Caenorhabditis elegans V-type proton ATPase subunit E (vha-8) [Q95X44]

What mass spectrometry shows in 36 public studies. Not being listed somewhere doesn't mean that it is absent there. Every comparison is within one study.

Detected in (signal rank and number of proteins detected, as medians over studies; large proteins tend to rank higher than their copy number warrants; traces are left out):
- intestine — #55 of 2100 (1 study)
- whole body — #120 of 4900 (10 studies, middle half 86 to 170)
- dauer larva — #93 of 3100 (1 study)
- whole worm — #66 of 1400 (1 study)
- larva — #110 of 3300 (1 study)
- whole animal — #130 of 4300 (5 studies, 96 to 240)
- whole organism — #130 of 3800 (7 studies, 27 to 230)
- L4 larva — #130 of 3800 (2 studies, 110 to 140)
- gravid adult — #170 of 3400 (1 study)
- young adult — #160 of 3000 (4 studies, 58 to 460)
- adult worm — #150 of 2100 (1 study)
- embryo — #470 of 1900 (1 study)
- gonad — #760 of 2500 (1 study)
- germline — #440 of 720 (1 study)

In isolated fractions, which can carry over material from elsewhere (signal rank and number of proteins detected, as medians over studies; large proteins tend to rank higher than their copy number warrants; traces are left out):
- whole-animal lysate, insoluble fraction — #47 of 2700 (1 study)
- whole-animal lysate, soluble fraction — #90 of 4000 (1 study)
- L4 larva, mitochondria — #150 of 5900 (1 study)
- larva, soluble fraction — #55 of 790 (1 study)
- whole animal, polysomes — #230 of 2900 (1 study)
- whole animal, insoluble fraction — #440 of 3900 (1 study)

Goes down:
- insoluble fraction of lysate from non-synchronized hsp-17 deletion Caenorhabditis elegans heated at 37 °C | added Sip1 vs no added chaperone | 1.9-fold (n=4)

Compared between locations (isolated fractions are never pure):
- Caenorhabditis elegans | gonad vs intestine, single-worm tissue | 29-fold lower (n=6)
- Caenorhabditis elegans | gonad vs intestine, tissue pooled from five worms | 49-fold lower (n=4)
- Caenorhabditis elegans | gonad vs intestine | 34-fold lower (n=3)